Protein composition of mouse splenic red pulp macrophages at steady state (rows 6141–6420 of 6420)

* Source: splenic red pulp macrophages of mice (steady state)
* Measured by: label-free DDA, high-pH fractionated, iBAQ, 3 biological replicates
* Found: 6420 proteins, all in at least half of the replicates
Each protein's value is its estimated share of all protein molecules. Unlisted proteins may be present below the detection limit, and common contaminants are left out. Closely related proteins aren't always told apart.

{"rank": 6141, "gene": "Poc1b", "amount (ppm)": 0.29, "found in": "2/3"}
{"rank": 6142, "gene": "Rb1", "amount (ppm)": 0.29, "found in": "3/3"}
{"rank": 6143, "gene": "Phykpl", "amount (ppm)": 0.29, "found in": "3/3"}
{"rank": 6144, "gene": "Akna", "amount (ppm)": 0.28, "found in": "3/3"}
{"rank": 6145, "gene": "Dis3l", "amount (ppm)": 0.28, "found in": "3/3"}
{"rank": 6146, "gene": "Psd3", "amount (ppm)": 0.28, "found in": "3/3"}
{"rank": 6147, "gene": "Mapk8", "amount (ppm)": 0.28, "found in": "3/3"}
{"rank": 6148, "gene": "Pwp1", "amount (ppm)": 0.28, "found in": "2/3"}
{"rank": 6149, "gene": "Acot11", "amount (ppm)": 0.28, "found in": "3/3"}
{"rank": 6150, "gene": "Znf513", "amount (ppm)": 0.28, "found in": "3/3"}
{"rank": 6151, "gene": "Xirp2", "amount (ppm)": 0.28, "found in": "3/3"}
{"rank": 6152, "gene": "Qsox2", "amount (ppm)": 0.27, "found in": "3/3"}
{"rank": 6153, "gene": "Tsc1", "amount (ppm)": 0.27, "found in": "3/3"}
{"rank": 6154, "gene": "Txnrd3", "amount (ppm)": 0.27, "found in": "3/3"}
{"rank": 6155, "gene": "Spata6", "amount (ppm)": 0.27, "found in": "3/3"}
{"rank": 6156, "gene": "Polr1e", "amount (ppm)": 0.27, "found in": "3/3"}
{"rank": 6157, "gene": "Dicer1", "amount (ppm)": 0.27, "found in": "3/3"}
{"rank": 6158, "gene": "Ibtk", "amount (ppm)": 0.27, "found in": "3/3"}
{"rank": 6159, "gene": "Zhx1", "amount (ppm)": 0.27, "found in": "3/3"}
{"rank": 6160, "gene": "Pip5k1a", "amount (ppm)": 0.27, "found in": "2/3"}
{"rank": 6161, "gene": "Calcoco1", "amount (ppm)": 0.26, "found in": "3/3"}
{"rank": 6162, "gene": "Whamm", "amount (ppm)": 0.26, "found in": "3/3"}
{"rank": 6163, "gene": "Egln1", "amount (ppm)": 0.26, "found in": "3/3"}
{"rank": 6164, "gene": "Hirip3", "amount (ppm)": 0.26, "found in": "3/3"}
{"rank": 6165, "gene": "Nsrp1", "amount (ppm)": 0.26, "found in": "3/3"}
{"rank": 6166, "gene": "Cdk12", "amount (ppm)": 0.26, "found in": "3/3"}
{"rank": 6167, "gene": "Mindy3", "amount (ppm)": 0.26, "found in": "3/3"}
{"rank": 6168, "gene": "Stard9", "amount (ppm)": 0.26, "found in": "3/3"}
{"rank": 6169, "gene": "Trim11", "amount (ppm)": 0.26, "found in": "2/3"}
{"rank": 6170, "gene": "Fcsk", "amount (ppm)": 0.26, "found in": "2/3"}
{"rank": 6171, "gene": "Slc12a4", "amount (ppm)": 0.26, "found in": "2/3"}
{"rank": 6172, "gene": "Hcfc2", "amount (ppm)": 0.26, "found in": "3/3"}
{"rank": 6173, "gene": "Nid2", "amount (ppm)": 0.25, "found in": "3/3"}
{"rank": 6174, "gene": "Nepro", "amount (ppm)": 0.25, "found in": "2/3"}
{"rank": 6175, "gene": "Ascc2", "amount (ppm)": 0.25, "found in": "3/3"}
{"rank": 6176, "gene": "Rnf123", "amount (ppm)": 0.25, "found in": "3/3"}
{"rank": 6177, "gene": "Atxn2", "amount (ppm)": 0.25, "found in": "2/3"}
{"rank": 6178, "gene": "Dvl2", "amount (ppm)": 0.25, "found in": "2/3"}
{"rank": 6179, "gene": "Unk", "amount (ppm)": 0.25, "found in": "2/3"}
{"rank": 6180, "gene": "Pfkfb2", "amount (ppm)": 0.25, "found in": "2/3"}
{"rank": 6181, "gene": "Dstyk", "amount (ppm)": 0.25, "found in": "3/3"}
{"rank": 6182, "gene": "Mthfr", "amount (ppm)": 0.25, "found in": "3/3"}
{"rank": 6183, "gene": "Bltp3b", "amount (ppm)": 0.25, "found in": "3/3"}
{"rank": 6184, "gene": "Emsy", "amount (ppm)": 0.25, "found in": "3/3"}
{"rank": 6185, "gene": "Smg5", "amount (ppm)": 0.25, "found in": "2/3"}
{"rank": 6186, "gene": "Fbn1", "amount (ppm)": 0.25, "found in": "2/3"}
{"rank": 6187, "gene": "Fbxl17", "amount (ppm)": 0.25, "found in": "3/3"}
{"rank": 6188, "gene": "Ttn", "amount (ppm)": 0.25, "found in": "3/3"}
{"rank": 6189, "gene": "Vps13d", "amount (ppm)": 0.25, "found in": "3/3"}
{"rank": 6190, "gene": "Nckap1", "amount (ppm)": 0.25, "found in": "3/3"}
{"rank": 6191, "gene": "Depdc5", "amount (ppm)": 0.25, "found in": "3/3"}
{"rank": 6192, "gene": "Ttc13", "amount (ppm)": 0.24, "found in": "3/3"}
{"rank": 6193, "gene": "Pkd2", "amount (ppm)": 0.24, "found in": "3/3"}
{"rank": 6194, "gene": "P4ha2", "amount (ppm)": 0.24, "found in": "3/3"}
{"rank": 6195, "gene": "Atg2b", "amount (ppm)": 0.24, "found in": "3/3"}
{"rank": 6196, "gene": "Cep63", "amount (ppm)": 0.24, "found in": "2/3"}
{"rank": 6197, "gene": "Nsun6", "amount (ppm)": 0.24, "found in": "2/3"}
{"rank": 6198, "gene": "Pon1", "amount (ppm)": 0.24, "found in": "2/3"}
{"rank": 6199, "gene": "Suco", "amount (ppm)": 0.24, "found in": "3/3"}
{"rank": 6200, "gene": "Rai14", "amount (ppm)": 0.24, "found in": "3/3"}
{"rank": 6201, "gene": "Zbtb33", "amount (ppm)": 0.24, "found in": "3/3"}
{"rank": 6202, "gene": "Cdca7l", "amount (ppm)": 0.24, "found in": "2/3"}
{"rank": 6203, "gene": "Kmt2b", "amount (ppm)": 0.24, "found in": "3/3"}
{"rank": 6204, "gene": "Nedd9", "amount (ppm)": 0.24, "found in": "3/3"}
{"rank": 6205, "gene": "Map1b", "amount (ppm)": 0.23, "found in": "3/3"}
{"rank": 6206, "gene": "Plcg1", "amount (ppm)": 0.23, "found in": "3/3"}
{"rank": 6207, "gene": "Efemp2", "amount (ppm)": 0.23, "found in": "2/3"}
{"rank": 6208, "gene": "Poc5", "amount (ppm)": 0.23, "found in": "2/3"}
{"rank": 6209, "gene": "Phkg1", "amount (ppm)": 0.23, "found in": "3/3"}
{"rank": 6210, "gene": "Ddx20", "amount (ppm)": 0.23, "found in": "2/3"}
{"rank": 6211, "gene": "Krit1", "amount (ppm)": 0.23, "found in": "2/3"}
{"rank": 6212, "gene": "Rnf169", "amount (ppm)": 0.23, "found in": "3/3"}
{"rank": 6213, "gene": "Pomgnt1", "amount (ppm)": 0.23, "found in": "3/3"}
{"rank": 6214, "gene": "Tmc6", "amount (ppm)": 0.23, "found in": "2/3"}
{"rank": 6215, "gene": "Crebbp", "amount (ppm)": 0.23, "found in": "3/3"}
{"rank": 6216, "gene": "Kifc1", "amount (ppm)": 0.23, "found in": "3/3"}
{"rank": 6217, "gene": "Chaf1b", "amount (ppm)": 0.22, "found in": "3/3"}
{"rank": 6218, "gene": "Inpp5f", "amount (ppm)": 0.22, "found in": "3/3"}
{"rank": 6219, "gene": "Npnt", "amount (ppm)": 0.22, "found in": "2/3"}
{"rank": 6220, "gene": "Matn4", "amount (ppm)": 0.22, "found in": "3/3"}
{"rank": 6221, "gene": "Sparcl1", "amount (ppm)": 0.22, "found in": "2/3"}
{"rank": 6222, "gene": "Angpt1", "amount (ppm)": 0.22, "found in": "3/3"}
{"rank": 6223, "gene": "Smg6", "amount (ppm)": 0.22, "found in": "3/3"}
{"rank": 6224, "gene": "Abhd17c", "amount (ppm)": 0.22, "found in": "3/3"}
{"rank": 6225, "gene": "Snx16", "amount (ppm)": 0.22, "found in": "2/3"}
{"rank": 6226, "gene": "Vezf1", "amount (ppm)": 0.22, "found in": "2/3"}
{"rank": 6227, "gene": "Nf1", "amount (ppm)": 0.22, "found in": "3/3"}
{"rank": 6228, "gene": "Rabgap1l", "amount (ppm)": 0.22, "found in": "2/3"}
{"rank": 6229, "gene": "Ankrd27", "amount (ppm)": 0.21, "found in": "3/3"}
{"rank": 6230, "gene": "Aplp2", "amount (ppm)": 0.21, "found in": "3/3"}
{"rank": 6231, "gene": "Focad", "amount (ppm)": 0.21, "found in": "3/3"}
{"rank": 6232, "gene": "Znf655", "amount (ppm)": 0.21, "found in": "3/3"}
{"rank": 6233, "gene": "Mettl15", "amount (ppm)": 0.21, "found in": "2/3"}
{"rank": 6234, "gene": "Farp2", "amount (ppm)": 0.21, "found in": "3/3"}
{"rank": 6235, "gene": "Dtx2", "amount (ppm)": 0.21, "found in": "2/3"}
{"rank": 6236, "gene": "Setx", "amount (ppm)": 0.21, "found in": "3/3"}
{"rank": 6237, "gene": "Arhgef3", "amount (ppm)": 0.21, "found in": "3/3"}
{"rank": 6238, "gene": "Ints8", "amount (ppm)": 0.21, "found in": "2/3"}
{"rank": 6239, "gene": "Secisbp2l", "amount (ppm)": 0.21, "found in": "3/3"}
{"rank": 6240, "gene": "Fnip1", "amount (ppm)": 0.21, "found in": "3/3"}
{"rank": 6241, "gene": "Tnks1bp1", "amount (ppm)": 0.21, "found in": "3/3"}
{"rank": 6242, "gene": "Abl1", "amount (ppm)": 0.21, "found in": "3/3"}
{"rank": 6243, "gene": "N4bp1", "amount (ppm)": 0.21, "found in": "3/3"}
{"rank": 6244, "gene": "C2cd2l", "amount (ppm)": 0.2, "found in": "2/3"}
{"rank": 6245, "gene": "Chad", "amount (ppm)": 0.2, "found in": "2/3"}
{"rank": 6246, "gene": "Pklr", "amount (ppm)": 0.2, "found in": "3/3"}
{"rank": 6247, "gene": "Llgl1", "amount (ppm)": 0.2, "found in": "3/3"}
{"rank": 6248, "gene": "Resf1", "amount (ppm)": 0.2, "found in": "3/3"}
{"rank": 6249, "gene": "Dcaf5", "amount (ppm)": 0.2, "found in": "2/3"}
{"rank": 6250, "gene": "Zfp36l2", "amount (ppm)": 0.2, "found in": "2/3"}
{"rank": 6251, "gene": "C1galt1", "amount (ppm)": 0.2, "found in": "2/3"}
{"rank": 6252, "gene": "Ubash3a", "amount (ppm)": 0.2, "found in": "2/3"}
{"rank": 6253, "gene": "Pibf1", "amount (ppm)": 0.2, "found in": "3/3"}
{"rank": 6254, "gene": "Cpne8", "amount (ppm)": 0.2, "found in": "3/3"}
{"rank": 6255, "gene": "Padi2", "amount (ppm)": 0.2, "found in": "2/3"}
{"rank": 6256, "gene": "Slx9", "amount (ppm)": 0.2, "found in": "2/3"}
{"rank": 6257, "gene": "Phf12", "amount (ppm)": 0.19, "found in": "2/3"}
{"rank": 6258, "gene": "Cntrob", "amount (ppm)": 0.19, "found in": "2/3"}
{"rank": 6259, "gene": "Dnmbp", "amount (ppm)": 0.19, "found in": "3/3"}
{"rank": 6260, "gene": "Fry", "amount (ppm)": 0.19, "found in": "3/3"}
{"rank": 6261, "gene": "Ppp6r2", "amount (ppm)": 0.19, "found in": "2/3"}
{"rank": 6262, "gene": "Arhgap26", "amount (ppm)": 0.19, "found in": "3/3"}
{"rank": 6263, "gene": "Cep78", "amount (ppm)": 0.19, "found in": "3/3"}
{"rank": 6264, "gene": "Irag1", "amount (ppm)": 0.19, "found in": "2/3"}
{"rank": 6265, "gene": "Q8K039", "amount (ppm)": 0.19, "found in": "2/3"}
{"rank": 6266, "gene": "Wdr59", "amount (ppm)": 0.19, "found in": "3/3"}
{"rank": 6267, "gene": "Reln", "amount (ppm)": 0.19, "found in": "2/3"}
{"rank": 6268, "gene": "Itpkb", "amount (ppm)": 0.19, "found in": "3/3"}
{"rank": 6269, "gene": "Vps13b", "amount (ppm)": 0.19, "found in": "3/3"}
{"rank": 6270, "gene": "Plin2", "amount (ppm)": 0.19, "found in": "2/3"}
{"rank": 6271, "gene": "Utp25", "amount (ppm)": 0.19, "found in": "3/3"}
{"rank": 6272, "gene": "Shank3", "amount (ppm)": 0.19, "found in": "2/3"}
{"rank": 6273, "gene": "Morc2a", "amount (ppm)": 0.19, "found in": "3/3"}
{"rank": 6274, "gene": "Atm", "amount (ppm)": 0.19, "found in": "3/3"}
{"rank": 6275, "gene": "Fastkd5", "amount (ppm)": 0.18, "found in": "2/3"}
{"rank": 6276, "gene": "Telo2", "amount (ppm)": 0.18, "found in": "3/3"}
{"rank": 6277, "gene": "Iqsec2", "amount (ppm)": 0.18, "found in": "3/3"}
{"rank": 6278, "gene": "Pnpla6", "amount (ppm)": 0.18, "found in": "3/3"}
{"rank": 6279, "gene": "Rasa2", "amount (ppm)": 0.18, "found in": "3/3"}
{"rank": 6280, "gene": "Zc3h12a", "amount (ppm)": 0.18, "found in": "3/3"}
{"rank": 6281, "gene": "Cep192", "amount (ppm)": 0.18, "found in": "3/3"}
{"rank": 6282, "gene": "Smg1", "amount (ppm)": 0.17, "found in": "3/3"}
{"rank": 6283, "gene": "Oas2", "amount (ppm)": 0.17, "found in": "2/3"}
{"rank": 6284, "gene": "Hps4", "amount (ppm)": 0.17, "found in": "3/3"}
{"rank": 6285, "gene": "Coil", "amount (ppm)": 0.17, "found in": "2/3"}
{"rank": 6286, "gene": "Kti12", "amount (ppm)": 0.17, "found in": "2/3"}
{"rank": 6287, "gene": "Dcp2", "amount (ppm)": 0.17, "found in": "2/3"}
{"rank": 6288, "gene": "Uaca", "amount (ppm)": 0.17, "found in": "3/3"}
{"rank": 6289, "gene": "Maip1", "amount (ppm)": 0.17, "found in": "2/3"}
{"rank": 6290, "gene": "Mnt", "amount (ppm)": 0.17, "found in": "3/3"}
{"rank": 6291, "gene": "Lrrc41", "amount (ppm)": 0.17, "found in": "2/3"}
{"rank": 6292, "gene": "Znf865", "amount (ppm)": 0.17, "found in": "2/3"}
{"rank": 6293, "gene": "Arel1", "amount (ppm)": 0.17, "found in": "3/3"}
{"rank": 6294, "gene": "Znf106", "amount (ppm)": 0.16, "found in": "3/3"}
{"rank": 6295, "gene": "Dab2ip", "amount (ppm)": 0.16, "found in": "3/3"}
{"rank": 6296, "gene": "Tmem67", "amount (ppm)": 0.16, "found in": "3/3"}
{"rank": 6297, "gene": "Hdac5", "amount (ppm)": 0.16, "found in": "3/3"}
{"rank": 6298, "gene": "Glt8d1", "amount (ppm)": 0.16, "found in": "3/3"}
{"rank": 6299, "gene": "Arhgap32", "amount (ppm)": 0.15, "found in": "3/3"}
{"rank": 6300, "gene": "Gcat", "amount (ppm)": 0.15, "found in": "2/3"}
{"rank": 6301, "gene": "Klhl25", "amount (ppm)": 0.15, "found in": "3/3"}
{"rank": 6302, "gene": "Tmem222", "amount (ppm)": 0.15, "found in": "2/3"}
{"rank": 6303, "gene": "Pik3c2b", "amount (ppm)": 0.15, "found in": "3/3"}
{"rank": 6304, "gene": "Trpc4ap", "amount (ppm)": 0.15, "found in": "3/3"}
{"rank": 6305, "gene": "Cep112", "amount (ppm)": 0.15, "found in": "2/3"}
{"rank": 6306, "gene": "Herc1", "amount (ppm)": 0.15, "found in": "3/3"}
{"rank": 6307, "gene": "Smarcad1", "amount (ppm)": 0.15, "found in": "3/3"}
{"rank": 6308, "gene": "Adgrl2", "amount (ppm)": 0.15, "found in": "2/3"}
{"rank": 6309, "gene": "Tspyl1", "amount (ppm)": 0.15, "found in": "2/3"}
{"rank": 6310, "gene": "Tti1", "amount (ppm)": 0.15, "found in": "2/3"}
{"rank": 6311, "gene": "Kdm6a", "amount (ppm)": 0.15, "found in": "3/3"}
{"rank": 6312, "gene": "Ddx60", "amount (ppm)": 0.15, "found in": "3/3"}
{"rank": 6313, "gene": "Rgl2", "amount (ppm)": 0.14, "found in": "2/3"}
{"rank": 6314, "gene": "A2m", "amount (ppm)": 0.14, "found in": "3/3"}
{"rank": 6315, "gene": "Map3k8", "amount (ppm)": 0.14, "found in": "3/3"}
{"rank": 6316, "gene": "Cep152", "amount (ppm)": 0.14, "found in": "3/3"}
{"rank": 6317, "gene": "Jarid2", "amount (ppm)": 0.14, "found in": "3/3"}
{"rank": 6318, "gene": "Plekhg3", "amount (ppm)": 0.14, "found in": "2/3"}
{"rank": 6319, "gene": "Tec", "amount (ppm)": 0.14, "found in": "2/3"}
{"rank": 6320, "gene": "Arhgap31", "amount (ppm)": 0.14, "found in": "3/3"}
{"rank": 6321, "gene": "Ndst2", "amount (ppm)": 0.14, "found in": "2/3"}
{"rank": 6322, "gene": "Acacb", "amount (ppm)": 0.13, "found in": "3/3"}
{"rank": 6323, "gene": "Psd4", "amount (ppm)": 0.13, "found in": "2/3"}
{"rank": 6324, "gene": "Rpusd2", "amount (ppm)": 0.13, "found in": "2/3"}
{"rank": 6325, "gene": "Rbm15b", "amount (ppm)": 0.13, "found in": "2/3"}
{"rank": 6326, "gene": "Plxnc1", "amount (ppm)": 0.13, "found in": "2/3"}
{"rank": 6327, "gene": "Lamb2", "amount (ppm)": 0.13, "found in": "3/3"}
{"rank": 6328, "gene": "Prkg1", "amount (ppm)": 0.13, "found in": "3/3"}
{"rank": 6329, "gene": "Lyst", "amount (ppm)": 0.13, "found in": "3/3"}
{"rank": 6330, "gene": "Trps1", "amount (ppm)": 0.13, "found in": "2/3"}
{"rank": 6331, "gene": "Wfs1", "amount (ppm)": 0.13, "found in": "3/3"}
{"rank": 6332, "gene": "Rgp1", "amount (ppm)": 0.13, "found in": "2/3"}
{"rank": 6333, "gene": "Fhip2b", "amount (ppm)": 0.12, "found in": "2/3"}
{"rank": 6334, "gene": "Helz2", "amount (ppm)": 0.12, "found in": "3/3"}
{"rank": 6335, "gene": "Sos1", "amount (ppm)": 0.12, "found in": "3/3"}
{"rank": 6336, "gene": "Lrrk2", "amount (ppm)": 0.12, "found in": "2/3"}
{"rank": 6337, "gene": "Tsc2", "amount (ppm)": 0.12, "found in": "3/3"}
{"rank": 6338, "gene": "Tbc1d31", "amount (ppm)": 0.12, "found in": "3/3"}
{"rank": 6339, "gene": "Dlc1", "amount (ppm)": 0.12, "found in": "2/3"}
{"rank": 6340, "gene": "Fat1", "amount (ppm)": 0.12, "found in": "3/3"}
{"rank": 6341, "gene": "Gramd4", "amount (ppm)": 0.12, "found in": "2/3"}
{"rank": 6342, "gene": "Zfand3", "amount (ppm)": 0.12, "found in": "2/3"}
{"rank": 6343, "gene": "Kalrn", "amount (ppm)": 0.12, "found in": "2/3"}
{"rank": 6344, "gene": "Fam219a", "amount (ppm)": 0.11, "found in": "2/3"}
{"rank": 6345, "gene": "Hycc2", "amount (ppm)": 0.11, "found in": "2/3"}
{"rank": 6346, "gene": "Tasor2", "amount (ppm)": 0.11, "found in": "3/3"}
{"rank": 6347, "gene": "Piezo1", "amount (ppm)": 0.11, "found in": "3/3"}
{"rank": 6348, "gene": "Dlg5", "amount (ppm)": 0.11, "found in": "3/3"}
{"rank": 6349, "gene": "Zc3h12d", "amount (ppm)": 0.11, "found in": "2/3"}
{"rank": 6350, "gene": "Arhgap21", "amount (ppm)": 0.11, "found in": "2/3"}
{"rank": 6351, "gene": "Zhx3", "amount (ppm)": 0.1, "found in": "3/3"}
{"rank": 6352, "gene": "Clstn1", "amount (ppm)": 0.1, "found in": "2/3"}
{"rank": 6353, "gene": "Lrp6", "amount (ppm)": 0.1, "found in": "3/3"}
{"rank": 6354, "gene": "Gas2l1", "amount (ppm)": 0.1, "found in": "2/3"}
{"rank": 6355, "gene": "Rictor", "amount (ppm)": 0.1, "found in": "3/3"}
{"rank": 6356, "gene": "Snrk", "amount (ppm)": 0.098, "found in": "2/3"}
{"rank": 6357, "gene": "Znf277", "amount (ppm)": 0.098, "found in": "2/3"}
{"rank": 6358, "gene": "Card6", "amount (ppm)": 0.098, "found in": "3/3"}
{"rank": 6359, "gene": "Gucy1a1", "amount (ppm)": 0.096, "found in": "3/3"}
{"rank": 6360, "gene": "Wdr20", "amount (ppm)": 0.096, "found in": "2/3"}
{"rank": 6361, "gene": "Fam234b", "amount (ppm)": 0.094, "found in": "2/3"}
{"rank": 6362, "gene": "Cabin1", "amount (ppm)": 0.094, "found in": "3/3"}
{"rank": 6363, "gene": "Trpm7", "amount (ppm)": 0.093, "found in": "3/3"}
{"rank": 6364, "gene": "Znf318", "amount (ppm)": 0.093, "found in": "3/3"}
{"rank": 6365, "gene": "Ubn1", "amount (ppm)": 0.092, "found in": "3/3"}
{"rank": 6366, "gene": "Tiam1", "amount (ppm)": 0.092, "found in": "2/3"}
{"rank": 6367, "gene": "Maml1", "amount (ppm)": 0.089, "found in": "3/3"}
{"rank": 6368, "gene": "Ice2", "amount (ppm)": 0.089, "found in": "3/3"}
{"rank": 6369, "gene": "Ints14", "amount (ppm)": 0.088, "found in": "2/3"}
{"rank": 6370, "gene": "Atp11a", "amount (ppm)": 0.087, "found in": "3/3"}
{"rank": 6371, "gene": "Tut4", "amount (ppm)": 0.087, "found in": "3/3"}
{"rank": 6372, "gene": "Ano8", "amount (ppm)": 0.087, "found in": "3/3"}
{"rank": 6373, "gene": "Chd9", "amount (ppm)": 0.087, "found in": "3/3"}
{"rank": 6374, "gene": "Ice1", "amount (ppm)": 0.084, "found in": "3/3"}
{"rank": 6375, "gene": "Setd1b", "amount (ppm)": 0.082, "found in": "2/3"}
{"rank": 6376, "gene": "Kmt2d", "amount (ppm)": 0.081, "found in": "3/3"}
{"rank": 6377, "gene": "Tarbp1", "amount (ppm)": 0.08, "found in": "3/3"}
{"rank": 6378, "gene": "Prkdc", "amount (ppm)": 0.079, "found in": "3/3"}
{"rank": 6379, "gene": "Rere", "amount (ppm)": 0.078, "found in": "2/3"}
{"rank": 6380, "gene": "Sned1", "amount (ppm)": 0.074, "found in": "2/3"}
{"rank": 6381, "gene": "Klhl22", "amount (ppm)": 0.072, "found in": "2/3"}
{"rank": 6382, "gene": "Prkag2", "amount (ppm)": 0.072, "found in": "2/3"}
{"rank": 6383, "gene": "Tmem131", "amount (ppm)": 0.071, "found in": "2/3"}
{"rank": 6384, "gene": "Gon4l", "amount (ppm)": 0.07, "found in": "3/3"}
{"rank": 6385, "gene": "Map3k4", "amount (ppm)": 0.069, "found in": "2/3"}
{"rank": 6386, "gene": "Notch2", "amount (ppm)": 0.068, "found in": "3/3"}
{"rank": 6387, "gene": "Orc1", "amount (ppm)": 0.067, "found in": "2/3"}
{"rank": 6388, "gene": "Usp32", "amount (ppm)": 0.066, "found in": "3/3"}
{"rank": 6389, "gene": "Ofd1", "amount (ppm)": 0.066, "found in": "2/3"}
{"rank": 6390, "gene": "Atrn", "amount (ppm)": 0.065, "found in": "3/3"}
{"rank": 6391, "gene": "Kif1a", "amount (ppm)": 0.065, "found in": "2/3"}
{"rank": 6392, "gene": "Nek1", "amount (ppm)": 0.064, "found in": "2/3"}
{"rank": 6393, "gene": "Tdp1", "amount (ppm)": 0.064, "found in": "2/3"}
{"rank": 6394, "gene": "Helz", "amount (ppm)": 0.062, "found in": "2/3"}
{"rank": 6395, "gene": "Cul9", "amount (ppm)": 0.062, "found in": "3/3"}
{"rank": 6396, "gene": "Dgkq", "amount (ppm)": 0.061, "found in": "2/3"}
{"rank": 6397, "gene": "Prdm2", "amount (ppm)": 0.061, "found in": "3/3"}
{"rank": 6398, "gene": "Fbn2", "amount (ppm)": 0.061, "found in": "3/3"}
{"rank": 6399, "gene": "Ahnak2", "amount (ppm)": 0.06, "found in": "2/3"}
{"rank": 6400, "gene": "Sacs", "amount (ppm)": 0.06, "found in": "3/3"}
{"rank": 6401, "gene": "Cdan1", "amount (ppm)": 0.056, "found in": "2/3"}
{"rank": 6402, "gene": "Abca2", "amount (ppm)": 0.055, "found in": "2/3"}
{"rank": 6403, "gene": "Myo1d", "amount (ppm)": 0.054, "found in": "2/3"}
{"rank": 6404, "gene": "Ubr3", "amount (ppm)": 0.053, "found in": "3/3"}
{"rank": 6405, "gene": "Nbeal1", "amount (ppm)": 0.052, "found in": "2/3"}
{"rank": 6406, "gene": "Rab11fip1", "amount (ppm)": 0.045, "found in": "2/3"}
{"rank": 6407, "gene": "Ncoa6", "amount (ppm)": 0.043, "found in": "2/3"}
{"rank": 6408, "gene": "Lrp5", "amount (ppm)": 0.041, "found in": "2/3"}
{"rank": 6409, "gene": "Herc2", "amount (ppm)": 0.041, "found in": "3/3"}
{"rank": 6410, "gene": "Plcb4", "amount (ppm)": 0.039, "found in": "2/3"}
{"rank": 6411, "gene": "Kdm5c", "amount (ppm)": 0.039, "found in": "2/3"}
{"rank": 6412, "gene": "Dop1a", "amount (ppm)": 0.032, "found in": "2/3"}
{"rank": 6413, "gene": "Bltp1", "amount (ppm)": 0.032, "found in": "3/3"}
{"rank": 6414, "gene": "Kdm3a", "amount (ppm)": 0.032, "found in": "2/3"}
{"rank": 6415, "gene": "Zfc3h1", "amount (ppm)": 0.031, "found in": "2/3"}
{"rank": 6416, "gene": "Tnc", "amount (ppm)": 0.029, "found in": "2/3"}
{"rank": 6417, "gene": "Wdr47", "amount (ppm)": 0.029, "found in": "2/3"}
{"rank": 6418, "gene": "Hectd4", "amount (ppm)": 0.026, "found in": "2/3"}
{"rank": 6419, "gene": "Nrde2", "amount (ppm)": 0.023, "found in": "2/3"}
{"rank": 6420, "gene": "Acap3", "amount (ppm)": 0.02, "found in": "2/3"}